## Liver sterols and oxysterols in human simple steatosis compared with normal liver

Liver biopsies taken during routine surgery were graded histologically, and tissue with simple steatosis (fat accumulation without inflammation) was compared with histologically normal liver. Steatosis is the earliest stage of nonalcoholic fatty liver disease, which can progress to steatohepatitis (NASH) and cirrhosis. Sterols, cholesterol precursors and oxysterols were quantified by targeted LC-MS/MS.

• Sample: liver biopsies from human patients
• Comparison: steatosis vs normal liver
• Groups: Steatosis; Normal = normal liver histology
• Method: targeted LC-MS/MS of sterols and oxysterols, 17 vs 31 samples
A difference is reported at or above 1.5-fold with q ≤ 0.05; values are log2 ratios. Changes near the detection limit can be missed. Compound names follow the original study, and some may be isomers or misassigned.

Of 28 compounds tested, 3 were higher and none lower in “Steatosis” than in “Normal”.

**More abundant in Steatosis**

| Molecule | Log2 fold change |
| --- | --- |
| 14-Demethyl-14-dehydrolanosterol | +1.0 |
| Desmosterol | +0.9 |
| 27-Hydroxycholesterol | +0.7 |

Two cholesterol-synthesis intermediates, desmosterol and 14-demethyl-14-dehydrolanosterol, are higher in steatotic liver, along with 27-hydroxycholesterol, the product of the mitochondrial enzyme CYP27A1. Together these point to greater flux through cholesterol synthesis and oxidation.